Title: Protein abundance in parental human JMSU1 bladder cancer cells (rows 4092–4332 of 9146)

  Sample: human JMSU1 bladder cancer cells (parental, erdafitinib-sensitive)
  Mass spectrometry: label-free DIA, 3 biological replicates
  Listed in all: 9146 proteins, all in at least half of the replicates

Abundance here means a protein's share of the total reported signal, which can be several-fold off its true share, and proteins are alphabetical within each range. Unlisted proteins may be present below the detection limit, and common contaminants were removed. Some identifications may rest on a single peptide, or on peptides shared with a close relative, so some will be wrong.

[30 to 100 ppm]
  AAGAB
  ABHD14B
  ABITRAM
  ACADSB
  ACOT13
  ACSS2
  ADSS1
  ALDH1B1
  ALDH1L2
  ANAPC4
  AP2A2
  AP3B1
  APC
  ARHGAP10
  ARMH3
  ARPC3
  ATG3
  ATOX1
  ATP6V1G1
  AUP1
  BCL9L
  BEND3
  BTN2A1
  CABIN1
  CANT1
  CARM1
  CASC3
  CCDC91
  CCZ1B/CCZ1
  CDC7
  CDCA8
  CDH13
  CEP128
  CEP72
  CEP95
  CHIC2
  CHTF18
  CIAO3
  CIZ1
  CLCN7
  CLDND1
  CLEC16A
  CLSPN
  CNKSR3
  COX20
  CRIPT
  CSTF2
  CTSS
  CYBRD1
  DDT
  DIPK1A
  DNTTIP1
  DSCC1
  DSTN
  DUSP12
  DUSP3
  DUSP9
  EEF1AKMT1
  ELMOD2
  ELOC
  ERI1
  ESS2
  EXOC4
  EXOSC1
  EXOSC2
  EXOSC6
  FAM76B
  FAM91A1
  FAR1
  FAT4
  FBXO5
  FXN
  GALNS
  GALNT13
  GCLM
  GFM1
  GGCX
  GINS4
  GLS
  GNPNAT1
  GPBP1L1
  GTSE1
  HAUS3
  HDAC7
  HDAC8
  HEXA
  HIKESHI
  HIVEP1
  HM13
  HMG20A
  IFIT3
  IGFBP3
  IGFBP6
  ING2
  IPO8
  ITPRID2
  IVNS1ABP
  KBTBD2
  KIF1B
  L3MBTL2
  LAMP2
  LANCL2
  LNPEP
  LRIF1
  LRIG1
  LTV1
  LYAR
  LYRM2
  MAGI1
  MAP2K3
  MAPRE1
  MARK3
  MASTL
  MECOM
  MFSD5
  MIEF1
  MIEN1
  MIER2
  MRPL11
  MRPL28
  MRPL49
  MTX1
  NAA10
  NCAPG2
  NCAPH2
  NEK4
  NFATC3
  NFKB1
  NFYC
  NGRN
  NIPSNAP2
  NNT
  NUDT3
  NXT2
  ORMDL2
  OSBPL11
  PAF1
  PAK4
  PARP2
  PAXX
  PCGF6
  PDLIM1
  PDSS2
  PEX11B
  PEX3
  PFDN6
  PGLS
  PHAX
  PHF20
  PIGA
  PIGB
  PIK3C2A
  PLCB4
  PLPBP
  POLDIP3
  POLR1E
  PPAT
  PPFIBP1
  PPP1R10
  PPP1R35
  PPP4R3A
  PPP4R3B
  PPWD1
  PRC1
  PRCP
  PRKAR2A
  PSEN2
  PTGR2
  PTGR3
  PTPN12
  PTPN18
  PYCR3
  RAB11FIP1
  RAB9A
  RABGEF1
  RERE
  RHOT1
  RHPN2
  RMND5A
  RNF149
  ROBO1
  RPA2
  RPGR
  RRP36
  RTF2
  RWDD4
  RXRA
  SCAMP2
  SCAMP3
  SDE2
  SDHAF4
  SEMA3E
  SEMA4B
  SETD2
  SF3B4
  SFMBT1
  SFT2D3
  SH3BP5L
  SLC12A7
  SLC25A29
  SLC38A5
  SLF2
  SLIT2
  SMAD1
  SMIM12
  SNRNP40
  SOD1
  SRGN
  SRSF10
  STX3
  TAF4
  TCTN1
  TENT4B
  THBS3
  TMEM106B
  TMEM35B
  TMEM68
  TNK2
  TOMM70
  TRIM38
  UBR7
  UBXN7
  USP47
  VAPB
  VPS13D
  VPS36
  VSIR
  VWA8
  WDR48
  WTAP
  XPO4
  XPOT
  YME1L1
  YTHDF3
  ZC3H3
  ZCCHC4
  ZKSCAN8
  ZMAT5
  ZNF346
  ZNF428
  ZWINT